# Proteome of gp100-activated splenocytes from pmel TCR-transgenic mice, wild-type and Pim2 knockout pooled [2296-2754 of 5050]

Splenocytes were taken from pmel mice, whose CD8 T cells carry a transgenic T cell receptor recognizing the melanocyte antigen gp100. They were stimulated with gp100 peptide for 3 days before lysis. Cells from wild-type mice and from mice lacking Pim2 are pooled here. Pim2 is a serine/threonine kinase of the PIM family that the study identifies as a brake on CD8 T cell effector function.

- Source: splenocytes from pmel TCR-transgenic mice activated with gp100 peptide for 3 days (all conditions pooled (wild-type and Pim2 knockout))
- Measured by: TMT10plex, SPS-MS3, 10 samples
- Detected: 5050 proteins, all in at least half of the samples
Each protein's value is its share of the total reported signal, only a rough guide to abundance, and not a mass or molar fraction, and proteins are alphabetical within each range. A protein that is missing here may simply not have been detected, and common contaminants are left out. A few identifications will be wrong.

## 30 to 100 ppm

| Gene name | Protein name |
| --- | --- |
| Arsb | Arylsulfatase B |
| Asah1 | Acid ceramidase |
| Glb1 | Beta-galactosidase |
| Hars2 | Histidine--tRNA ligase, mitochondrial |
| Hdhd5 | Haloacid dehalogenase-like hydrolase domain-containing 5 |
| Ist1 | IST1 homolog |
| Napg | Gamma-soluble NSF attachment protein |
| Qrich1 | Transcriptional regulator QRICH1 |
| Rnaseh2c | Ribonuclease H2 subunit C |
| Tsfm | Elongation factor Ts, mitochondrial |
| Vat1 | Synaptic vesicle membrane protein VAT-1 homolog |

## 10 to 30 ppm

| Gene | Description |
| --- | --- |
| Aak1 | AP2-associated protein kinase 1 |
| Aarsd1 | Alanyl-tRNA editing protein Aarsd1 |
| Abcb1b | ATP-dependent translocase ABCB1 |
| Abi1 | Abl interactor 1 |
| Abitram | Protein Abitram |
| Acsl5 | Long-chain-fatty-acid--CoA ligase 5 |
| Acss2 | Acetyl-coenzyme A synthetase, cytoplasmic |
| Acy1 | Aminoacylase-1 |
| Aftph | Aftiphilin |
| Agps | Alkyldihydroxyacetonephosphate synthase, peroxisomal |
| Agtpbp1 | Cytosolic carboxypeptidase 1 |
| Akap9 | A-kinase anchor protein 9 |
| Alad | Delta-aminolevulinic acid dehydratase |
| Aldh7a1 | Alpha-aminoadipic semialdehyde dehydrogenase |
| Anapc2 | Anaphase-promoting complex subunit 2 |
| Anapc4 | Anaphase-promoting complex subunit 4 |
| Anapc7 | Anaphase-promoting complex subunit 7 |
| Ap3m1 | AP-3 complex subunit mu-1 |
| Apoo | MICOS complex subunit Mic26 |
| Arap1 | Arf-GAP with Rho-GAP domain, ANK repeat and PH domain-containing protein 1 |
| Arfgef2 | Brefeldin A-inhibited guanine nucleotide-exchange protein 2 |
| Arhgap18 | Rho GTPase-activating protein 18 |
| Arl6ip1 | ADP-ribosylation factor-like protein 6-interacting protein 1 |
| Arl6ip5 | PRA1 family protein 3 |
| Armc1 | Armadillo repeat-containing protein 1 |
| Arpc1a | Actin-related protein 2/3 complex subunit 1A |
| Arrb2 | Beta-arrestin-2 |
| Ascc3 | Activating signal cointegrator 1 complex subunit 3 |
| Atg4b | Cysteine protease ATG4B |
| Atg7 | Ubiquitin-like modifier-activating enzyme ATG7 |
| Atp6v0d1 | V-type proton ATPase subunit d 1 |
| Atp6v1c1 | V-type proton ATPase subunit C 1 |
| Atp6v1f | V-type proton ATPase subunit F |
| Atxn2 | Ataxin-2 |
| Babam2 | BRISC and BRCA1-A complex member 2 |
| Bcap29 | B-cell receptor-associated protein 29 |
| Bcat1 | Branched-chain-amino-acid aminotransferase, cytosolic |
| Bicd2 | Protein bicaudal D homolog 2 |
| Bid | BH3-interacting domain death agonist |
| Blvrb | Flavin reductase (NADPH) |
| Brcc3 | Lys-63-specific deubiquitinase BRCC36 |
| Brk1 | Protein BRICK1 |
| Brms1 | Breast cancer metastasis-suppressor 1 homolog |
| Cactin | Splicing factor Cactin |
| Calcoco1 | Calcium-binding and coiled-coil domain-containing protein 1 |
| Capn2 | Calpain-2 catalytic subunit |
| Card11 | Caspase recruitment domain-containing protein 11 |
| Casp6 | Caspase-6 |
| Cbx1 | Chromobox protein homolog 1 |
| Ccdc25 | Coiled-coil domain-containing protein 25 |
| Ccdc47 | PAT complex subunit CCDC47 |
| Ccdc51 | Mitochondrial potassium channel |
| Ccdc69 | Coiled-coil domain-containing protein 69 |
| Ccs | Copper chaperone for superoxide dismutase |
| Cd2 | T-cell surface antigen CD2 |
| Cd3d | T-cell surface glycoprotein CD3 delta chain |
| Cd6 | T-cell differentiation antigen CD6 |
| Cd74 | H-2 class II histocompatibility antigen gamma chain |
| Cdk12 | Cyclin-dependent kinase 12 |
| Cdk5rap3 | CDK5 regulatory subunit-associated protein 3 |
| Cdk6 | Cyclin-dependent kinase 6 |
| Cdkn2aipnl | CDKN2AIP N-terminal-like protein |
| Cep170 | Centrosomal protein of 170 kDa |
| Cetn3 | Centrin-3 |
| Chchd2 | Coiled-coil-helix-coiled-coil-helix domain-containing protein 2 |
| Chd8 | Chromodomain-helicase-DNA-binding protein 8 |
| Chm | Rab proteins geranylgeranyltransferase component A 1 |
| Chmp1b2/Chmp1b1 | Charged multivesicular body protein 1B2 |
| Cit | Citron Rho-interacting kinase |
| Ckb | Creatine kinase B-type |
| Clasrp | CLK4-associating serine/arginine rich protein |
| Clpb | Mitochondrial disaggregase |
| Cnn3 | Calponin-3 |
| Cnot2 | CCR4-NOT transcription complex subunit 2 |
| Cnot3 | CCR4-NOT transcription complex subunit 3 |
| Cntrl | Centriolin |
| Coa3 | Cytochrome c oxidase assembly factor 3 homolog, mitochondrial |
| Coa7 | Cytochrome c oxidase assembly factor 7 |
| Coasy | Bifunctional coenzyme A synthase |
| Cog2 | Conserved oligomeric Golgi complex subunit 2 |
| Colgalt1 | Procollagen galactosyltransferase 1 |
| Commd6 | COMM domain-containing protein 6 |
| Comt | Catechol O-methyltransferase |
| Comtd1 | Catechol O-methyltransferase domain-containing protein 1 |
| Copz1 | Coatomer subunit zeta-1 |
| Cpsf7 | Cleavage and polyadenylation specificity factor subunit 7 |
| Cpt2 | Carnitine O-palmitoyltransferase 2, mitochondrial |
| Crot | Peroxisomal carnitine O-octanoyltransferase |
| Csnk1a1 | Casein kinase I isoform alpha |
| Cstf1 | Cleavage stimulation factor subunit 1 |
| Ctsc | Dipeptidyl peptidase 1 |
| Ctu2 | Cytoplasmic tRNA 2-thiolation protein 2 |
| Cyb5b | Cytochrome b5 type B |
| Cybc1 | Cytochrome b-245 chaperone 1 |
| Cyld | Ubiquitin carboxyl-terminal hydrolase CYLD |
| Cyth4 | Cytohesin-4 |
| Cytip | Cytohesin-interacting protein |
| Czib | CXXC motif containing zinc binding protein |
| Dap | Death-associated protein 1 |
| Dck | Deoxycytidine kinase |
| Dcp1a | mRNA-decapping enzyme 1A |
| Dctn4 | Dynactin subunit 4 |
| Dctpp1 | dCTP pyrophosphatase 1 |
| Dcun1d1 | DCN1-like protein 1 |
| Dda1 | DET1- and DDB1-associated protein 1 |
| Ddx51 | ATP-dependent RNA helicase DDX51 |
| Dennd4c | DENN domain-containing protein 4C |
| Dhodh | Dihydroorotate dehydrogenase (quinone), mitochondrial |
| Dhrs7b | Dehydrogenase/reductase SDR family member 7B |
| Dhx29 | ATP-dependent RNA helicase DHX29 |
| Dhx30 | ATP-dependent RNA helicase DHX30 |
| Dhx36 | ATP-dependent DNA/RNA helicase DHX36 |
| Dido1 | Death-inducer obliterator 1 |
| Dlg1 | Disks large homolog 1 |
| Dnajb6 | DnaJ homolog subfamily B member 6 |
| Dnm3 | Dynamin-3 |
| Dpm1 | Dolichol-phosphate mannosyltransferase subunit 1 |
| Drap1 | Dr1-associated corepressor |
| Dynlrb1 | Dynein light chain roadblock-type 1 |
| Edc3 | Enhancer of mRNA-decapping protein 3 |
| Edf1 | Endothelial differentiation-related factor 1 |
| Efr3a | Protein EFR3 homolog A |
| Egln1 | Egl nine homolog 1 |
| Ehd4 | EH domain-containing protein 4 |
| Ehmt2 | Histone-lysine N-methyltransferase EHMT2 |
| Eif2ak2 | Interferon-induced, double-stranded RNA-activated protein kinase |
| Eipr1 | EARP and GARP complex-interacting protein 1 |
| Elf1 | ETS-related transcription factor Elf-1 |
| Elp4 | Elongator complex protein 4 |
| Enoph1 | Enolase-phosphatase E1 |
| Ercc6l | DNA excision repair protein ERCC-6-like |
| Erlin2 | Erlin-2 |
| Ethe1 | Persulfide dioxygenase ETHE1, mitochondrial |
| Exoc2 | Exocyst complex component 2 |
| Exoc7 | Exocyst complex component 7 |
| Exosc3 | Exosome complex component RRP40 |
| Exosc6 | Exosome complex component MTR3 |
| Fam136a | Protein FAM136A |
| Fam50a | Protein FAM50A |
| Fam76b | Protein FAM76B |
| Fbxo22 | F-box only protein 22 |
| Fdx1 | Adrenodoxin, mitochondrial |
| Fhl3 | Four and a half LIM domains protein 3 |
| Fkbp2 | Peptidyl-prolyl cis-trans isomerase FKBP2 |
| Flot1 | Flotillin-1 |
| Focad | Focadhesin |
| Foxp1 | Forkhead box protein P1 |
| Ftsj3 | pre-rRNA 2'-O-ribose RNA methyltransferase FTSJ3 |
| Fxn | Frataxin, mitochondrial |
| Gabpb2 | GA-binding protein subunit beta-2 |
| Galk2 | N-acetylgalactosamine kinase |
| Gatad2b | Transcriptional repressor p66-beta |
| Gcc2 | GRIP and coiled-coil domain-containing protein 2 |
| Gcfc2 | Intron Large complex component GCFC2 |
| Gclc | Glutamate--cysteine ligase catalytic subunit |
| Gga1 | ADP-ribosylation factor-binding protein GGA1 |
| Ggct | Gamma-glutamylcyclotransferase |
| Gimap3 | GTPase IMAP family member 3 |
| Glul | Glutamine synthetase |
| Gmeb2 | Glucocorticoid modulatory element-binding protein 2 |
| Gng5 | Guanine nucleotide-binding protein G(I)/G(S)/G(O) subunit gamma-5 |
| Gnl1 | Guanine nucleotide-binding protein-like 1 |
| Gnl2 | Nucleolar GTP-binding protein 2 |
| Gosr2 | Golgi SNAP receptor complex member 2 |
| Gss | Glutathione synthetase |
| Gstm1 | Glutathione S-transferase Mu 1 |
| Gtf3c2 | General transcription factor 3C polypeptide 2 |
| Guk1 | Guanylate kinase |
| Gzma | Granzyme A |
| H1-3 | Histone H1.3 |
| H1-5 | Histone H1.5 |
| H2-T23 | H-2 class I histocompatibility antigen, D-37 alpha chain |
| Hbs1l | HBS1-like protein |
| Hddc2 | 5'-deoxynucleotidase HDDC2 |
| Hdhd2 | Haloacid dehalogenase-like hydrolase domain-containing protein 2 |
| Heatr5b | HEAT repeat-containing protein 5B |
| Hexim1 | Protein HEXIM1 |
| Hmg20a | High mobility group protein 20A |
| Hmga1 | High mobility group protein HMG-I/HMG-Y |
| Hopx | Homeodomain-only protein |
| Hscb | Iron-sulfur cluster co-chaperone protein HscB |
| Htatip2 | Protein HTATIP2 |
| Htt | Huntingtin |
| Hvcn1 | Voltage-gated hydrogen channel 1 |
| Icam1 | Intercellular adhesion molecule 1 |
| Ikbkg | NF-kappa-B essential modulator |
| Impdh1 | Inosine-5'-monophosphate dehydrogenase 1 |
| Ints10 | Integrator complex subunit 10 |
| Ints12 | Integrator complex subunit 12 |
| Ints4 | Integrator complex subunit 4 |
| Ints5 | Integrator complex subunit 5 |
| Ipo4 | Importin-4 |
| Irf2bpl | Probable E3 ubiquitin-protein ligase IRF2BPL |
| Irf3 | Interferon regulatory factor 3 |
| Isg15 | Ubiquitin-like protein ISG15 |
| Isy1 | Pre-mRNA-splicing factor ISY1 homolog |
| Isyna1 | Inositol-3-phosphate synthase 1 |
| Kcmf1 | E3 ubiquitin-protein ligase KCMF1 |
| Kdm2a | Lysine-specific demethylase 2A |
| Kdm2b | Lysine-specific demethylase 2B |
| Kdm5c | Lysine-specific demethylase 5C |
| Keap1 | Kelch-like ECH-associated protein 1 |
| Kif2c | Kinesin-like protein KIF2C |
| Kifbp | KIF-binding protein |
| Klhdc4 | Kelch domain-containing protein 4 |
| Klhl6 | Kelch-like protein 6 |
| Lamp1 | Lysosome-associated membrane glycoprotein 1 |
| Larp7 | La-related protein 7 |
| Lars2 | Probable leucine--tRNA ligase, mitochondrial |
| Lgals3 | Galectin-3 |
| Lig3 | DNA ligase 3 |
| Limk2 | LIM domain kinase 2 |
| Lsm3 | U6 snRNA-associated Sm-like protein LSm3 |
| Ltn1 | E3 ubiquitin-protein ligase listerin |
| Lxn | Latexin |
| Maea | E3 ubiquitin-protein transferase MAEA |
| Map2k3 | Dual specificity mitogen-activated protein kinase kinase 3 |
| Mapk14 | Mitogen-activated protein kinase 14 |
| Mark2 | Serine/threonine-protein kinase MARK2 |
| Mau2 | MAU2 chromatid cohesion factor homolog |
| Mbd2 | Methyl-CpG-binding domain protein 2 |
| Mdp1 | Magnesium-dependent phosphatase 1 |
| Mef2d | Myocyte-specific enhancer factor 2D |
| Mepce | 7SK snRNA methylphosphate capping enzyme |
| Mesd | LRP chaperone MESD |
| Mia2 | Melanoma inhibitory activity protein 2 |
| Mien1 | Migration and invasion enhancer 1 |
| Mier1 | Mesoderm induction early response protein 1 |
| Mindy3 | Ubiquitin carboxyl-terminal hydrolase MINDY-3 |
| Mios | GATOR2 complex protein MIOS |
| Mix23 | Protein MIX23 |
| Mnat1 | CDK-activating kinase assembly factor MAT1 |
| Mocs3 | Adenylyltransferase and sulfurtransferase MOCS3 |
| Mon2 | Protein MON2 homolog |
| Mov10 | Putative helicase MOV-10 |
| Mpdu1 | Mannose-P-dolichol utilization defect 1 protein |
| Mpp1 | 55 kDa erythrocyte membrane protein |
| Mrpl10 | Large ribosomal subunit protein uL10m |
| Mrpl11 | Large ribosomal subunit protein uL11m |
| Mrpl21 | Large ribosomal subunit protein bL21m |
| Mrpl37 | Large ribosomal subunit protein mL37 |
| Mrps10 | Small ribosomal subunit protein uS10m |
| Mrps18b | Small ribosomal subunit protein mS40 |
| Mt1 | Metallothionein-1 |
| Mtmr3 | Phosphatidylinositol-3,5-bisphosphate 3-phosphatase MTMR3 |
| Mtmr9 | Myotubularin-related protein 9 |
| Mycbp | c-Myc-binding protein |
| Myd88 | Myeloid differentiation primary response protein MyD88 |
| Myh10 | Myosin-10 |
| Myo1c | Unconventional myosin-Ic |
| Myo5a | Unconventional myosin-Va |
| Naa16 | N-alpha-acetyltransferase 16, NatA auxiliary subunit |
| Naa35 | N-alpha-acetyltransferase 35, NatC auxiliary subunit |
| Naa40 | N-alpha-acetyltransferase 40 |
| Nacc1 | Nucleus accumbens-associated protein 1 |
| Nbn | Nibrin |
| Ncapd3 | Condensin-2 complex subunit D3 |
| Ncaph2 | Condensin-2 complex subunit H2 |
| Nck1 | SH2/SH3 adapter protein Nck1 |
| Ncln | BOS complex subunit NCLN |
| Ndc80 | Kinetochore protein NDC80 homolog |
| Ndrg2 | Protein NDRG2 |
| Ndufa13 | NADH dehydrogenase [ubiquinone] 1 alpha subcomplex subunit 13 |
| Ndufaf2 | NADH dehydrogenase [ubiquinone] 1 alpha subcomplex assembly factor 2 |
| Ndufaf7 | Protein arginine methyltransferase NDUFAF7, mitochondrial |
| Ndufb4 | NADH dehydrogenase [ubiquinone] 1 beta subcomplex subunit 4 |
| Ndufb9 | NADH dehydrogenase [ubiquinone] 1 beta subcomplex subunit 9 |
| Ndufs2 | NADH dehydrogenase [ubiquinone] iron-sulfur protein 2, mitochondrial |
| Ndufs3 | NADH dehydrogenase [ubiquinone] iron-sulfur protein 3, mitochondrial |
| Ndufs5 | NADH dehydrogenase [ubiquinone] iron-sulfur protein 5 |
| Ndufs8 | NADH dehydrogenase [ubiquinone] iron-sulfur protein 8, mitochondrial |
| Necap2 | Adaptin ear-binding coat-associated protein 2 |
| Nmt2 | Glycylpeptide N-tetradecanoyltransferase 2 |
| Nob1 | RNA-binding protein NOB1 |
| Noc4l | Nucleolar complex protein 4 homolog |
| Nol8 | Nucleolar protein 8 |
| Nomo1 | BOS complex subunit NOMO1 |
| Nop14 | Nucleolar protein 14 |
| Nop16 | Nucleolar protein 16 |
| Nosip | Nitric oxide synthase-interacting protein |
| Nsdhl | Sterol-4-alpha-carboxylate 3-dehydrogenase, decarboxylating |
| Nsmce1 | Non-structural maintenance of chromosomes element 1 homolog |
| Nt5dc1 | 5'-nucleotidase domain-containing protein 1 |
| Ntmt1 | N-terminal Xaa-Pro-Lys N-methyltransferase 1 |
| Nudt16l1 | Tudor-interacting repair regulator protein |
| Nxt1 | NTF2-related export protein 1 |
| Otud4 | OTU domain-containing protein 4 |
| Oxa1l | Mitochondrial inner membrane protein OXA1L |
| Papss1 | Bifunctional 3'-phosphoadenosine 5'-phosphosulfate synthase 1 |
| Parg | Poly(ADP-ribose) glycohydrolase |
| Parp3 | Protein mono-ADP-ribosyltransferase PARP3 |
| Pccb | Propionyl-CoA carboxylase beta chain, mitochondrial |
| Pdlim2 | PDZ and LIM domain protein 2 |
| Pds5b | Sister chromatid cohesion protein PDS5 homolog B |
| Pdxdc1 | Pyridoxal-dependent decarboxylase domain-containing protein 1 |
| Pex14 | Peroxisomal membrane protein PEX14 |
| Pgm3 | Phosphoacetylglucosamine mutase |
| Pi4ka | Phosphatidylinositol 4-kinase alpha |
| Plcg2 | 1-phosphatidylinositol 4,5-bisphosphate phosphodiesterase gamma-2 |
| Plek | Pleckstrin |
| Plpbp | Pyridoxal phosphate homeostasis protein |
| Pnisr | Arginine/serine-rich protein PNISR |
| Pno1 | RNA-binding protein PNO1 |
| Pnpo | Pyridoxine-5'-phosphate oxidase |
| Pole3 | DNA polymerase epsilon subunit 3 |
| Polr1a | DNA-directed RNA polymerase I subunit RPA1 |
| Polr2c | DNA-directed RNA polymerase II subunit RPB3 |
| Ppcs | Phosphopantothenate--cysteine ligase |
| Pphln1 | Periphilin-1 |
| Ppm1a | Protein phosphatase 1A |
| Ppm1h | Protein phosphatase 1H |
| Ppp1cb | Serine/threonine-protein phosphatase PP1-beta catalytic subunit |
| Ppp1r10 | Serine/threonine-protein phosphatase 1 regulatory subunit 10 |
| Ppp1r8 | Nuclear inhibitor of protein phosphatase 1 |
| Ppp3ca | Protein phosphatase 3 catalytic subunit alpha |
| Ppp3cb | Serine/threonine-protein phosphatase 2B catalytic subunit beta isoform |
| Ppp4c | Serine/threonine-protein phosphatase 4 catalytic subunit |
| Prc1 | Protein regulator of cytokinesis 1 |
| Prkch | Protein kinase C eta type |
| Prkcq | Protein kinase C theta type |
| Prpf3 | U4/U6 small nuclear ribonucleoprotein Prp3 |
| Prrc2a | Protein PRRC2A |
| Psmg1 | Proteasome assembly chaperone 1 |
| Ptgr2 | Prostaglandin reductase 2 |
| Ptp4a2/Ptp4a1 | Protein tyrosine phosphatase type IVA 2 |
| Ptpn22 | Tyrosine-protein phosphatase non-receptor type 22 |
| Pum3 | Pumilio homolog 3 |
| Pus10 | tRNA pseudouridine synthase Pus10 |
| Q6PIU9 | Uncharacterized protein FLJ45252 homolog |
| Q922M7 | Ashwin |
| Rab3gap1 | Rab3 GTPase-activating protein catalytic subunit |
| Rabggta | Geranylgeranyl transferase type-2 subunit alpha |
| Rae1 | mRNA export factor |
| Rala | Ras-related protein Ral-A |
| Rars2 | Probable arginine--tRNA ligase, mitochondrial |
| Rb1 | Retinoblastoma-associated protein |
| Rbck1 | RanBP-type and C3HC4-type zinc finger-containing protein 1 |
| Reep5 | Receptor expression-enhancing protein 5 |
| Rhot2 | Mitochondrial Rho GTPase 2 |
| Riok3 | Serine/threonine-protein kinase RIO3 |
| Rmdn1 | Regulator of microtubule dynamics protein 1 |
| Rnf114 | E3 ubiquitin-protein ligase RNF114 |
| Rnf126 | E3 ubiquitin-protein ligase RNF126 |
| Rnf25 | E3 ubiquitin-protein ligase RNF25 |
| Rnf31 | E3 ubiquitin-protein ligase RNF31 |
| Rrs1 | Ribosome biogenesis regulatory protein homolog |
| Rsrc2 | Arginine/serine-rich coiled-coil protein 2 |
| Rwdd1 | RWD domain-containing protein 1 |
| Samsn1 | SAM domain-containing protein SAMSN-1 |
| Sap130 | Histone deacetylase complex subunit SAP130 |
| Scaf1 | Splicing factor, arginine/serine-rich 19 |
| Scamp3 | Secretory carrier-associated membrane protein 3 |
| Scarb2 | Lysosome membrane protein 2 |
| Sdhd | Succinate dehydrogenase [ubiquinone] cytochrome b small subunit, mitochondrial |
| Sec11a | Signal peptidase complex catalytic subunit SEC11A |
| Sec63 | Translocation protein SEC63 homolog |
| Selplg | P-selectin glycoprotein ligand 1 |
| Senp1 | Sentrin-specific protease 1 |
| Senp3 | Sentrin-specific protease 3 |
| Serf2/Serf1 | Small EDRK-rich factor 2 |
| Sfswap | Splicing factor, suppressor of white-apricot homolog |
| Sh2d2a | SH2 domain-containing protein 2A |
| Sirt2 | NAD-dependent protein deacetylase sirtuin-2 |
| Slirp | SRA stem-loop-interacting RNA-binding protein, mitochondrial |
| Smarcad1 | SWI/SNF-related matrix-associated actin-dependent regulator of chromatin subfamily A containing DEAD/H box 1 |
| Smc6 | Structural maintenance of chromosomes protein 6 |
| Smpdl3a | Cyclic GMP-AMP phosphodiesterase SMPDL3A |
| Snrpc | U1 small nuclear ribonucleoprotein C |
| Snx15 | Sorting nexin-15 |
| Spc25 | Kinetochore protein Spc25 |
| Spg7 | Mitochondrial inner membrane m-AAA protease component paraplegin |
| Sppl2a | Signal peptide peptidase-like 2A |
| Ssbp1 | Single-stranded DNA-binding protein, mitochondrial |
| Ssbp3 | Single-stranded DNA-binding protein 3 |
| Ssr4 | Translocon-associated protein subunit delta |
| Stk38 | Serine/threonine-protein kinase 38 |
| Strn4 | Striatin-4 |
| Suds3 | Sin3 histone deacetylase corepressor complex component SDS3 |
| Sugp1 | SURP and G-patch domain-containing protein 1 |
| Supt4h1b/Supt4h1a | Transcription elongation factor SPT4-B |
| Svil | Supervillin |
| Syk | Tyrosine-protein kinase SYK |
| Syne1 | Nesprin-1 |
| Synj2bp | Synaptojanin-2-binding protein |
| Tacc1 | Transforming acidic coiled-coil-containing protein 1 |
| Tars2 | Threonine--tRNA ligase, mitochondrial |
| Tbc1d15 | TBC1 domain family member 15 |
| Tbx21 | T-box transcription factor TBX21 |
| Terf2ip | Telomeric repeat-binding factor 2-interacting protein 1 |
| Thoc5 | THO complex subunit 5 homolog |
| Thoc6 | THO complex subunit 6 homolog |
| Tipin | TIMELESS-interacting protein |
| Tkfc | Triokinase/FMN cyclase |
| Tm9sf4 | Transmembrane 9 superfamily member 4 |
| Tmed5 | Transmembrane emp24 domain-containing protein 5 |
| Tmx2 | Thioredoxin-related transmembrane protein 2 |
| Tnip1 | TNFAIP3-interacting protein 1 |
| Tnrc6b | Trinucleotide repeat-containing gene 6B protein |
| Tollip | Toll-interacting protein |
| Tpp1 | Tripeptidyl-peptidase 1 |
| Tpx2 | Targeting protein for Xklp2 |
| Tra2a | Transformer-2 protein homolog alpha |
| Traf3ip3 | TRAF3-interacting JNK-activating modulator |
| Trafd1 | TRAF-type zinc finger domain-containing protein 1 |
| Tsr1 | Pre-rRNA-processing protein TSR1 homolog |
| Ttc27 | Tetratricopeptide repeat protein 27 |
| Ttc38 | Tetratricopeptide repeat protein 38 |
| Tubgcp2 | Gamma-tubulin complex component 2 |
| Txnrd2 | Thioredoxin reductase 2, mitochondrial |
| Uap1l1 | UDP-N-acetylhexosamine pyrophosphorylase-like protein 1 |
| Uba3 | NEDD8-activating enzyme E1 catalytic subunit |
| Uba5 | Ubiquitin-like modifier-activating enzyme 5 |
| Ube2h | Ubiquitin-conjugating enzyme E2 H |
| Ube2q1 | Ubiquitin-conjugating enzyme E2 Q1 |
| Ube4b | Ubiquitin conjugation factor E4 B |
| Ubl4a | Ubiquitin-like protein 4A |
| Ubr2 | E3 ubiquitin-protein ligase UBR2 |
| Ufl1 | E3 UFM1-protein ligase 1 |
| Urb1 | Nucleolar pre-ribosomal-associated protein 1 |
| Uri1 | Unconventional prefoldin RPB5 interactor |
| Usp19 | Ubiquitin carboxyl-terminal hydrolase 19 |
| Usp39 | Ubiquitin carboxyl-terminal hydrolase 39 |
| Vac14 | Protein VAC14 homolog |
| Vamp8 | Vesicle-associated membrane protein 8 |
| Vipas39 | Spermatogenesis-defective protein 39 homolog |
| Virma | Protein virilizer homolog |
| Vps28 | Vacuolar protein sorting-associated protein 28 homolog |
| Vps35l | VPS35 endosomal protein-sorting factor-like |
| Vps37b | Vacuolar protein sorting-associated protein 37B |
| Vps41 | Vacuolar protein sorting-associated protein 41 homolog |
| Washc2 | WASH complex subunit 2 |
| Wbp2 | WW domain-binding protein 2 |
| Xaf1 | XIAP-associated factor 1 |
| Xrn1 | 5'-3' exoribonuclease 1 |
| Yy1/Yy2 | Transcriptional repressor protein YY1 |
| Zbtb8os | Protein archease |
| Zc3h11a | Zinc finger CCCH domain-containing protein 11A |
| Zc3hc1 | Zinc finger C3HC-type protein 1 |
| Zmiz1 | Zinc finger MIZ domain-containing protein 1 |
| Zmpste24 | CAAX prenyl protease 1 homolog |
| Zmym3 | Zinc finger MYM-type protein 3 |
| Znf330 | Zinc finger protein 330 |
| Znf622 | Cytoplasmic 60S subunit biogenesis factor ZNF622 |
| Znf706 | Zinc finger protein 706 |
| Znfx1 | NFX1-type zinc finger-containing protein 1 |
| Zng1 | Zinc-regulated GTPase metalloprotein activator 1 |
| Znrd2 | Protein ZNRD2 |
| Zwilch | Protein zwilch homolog |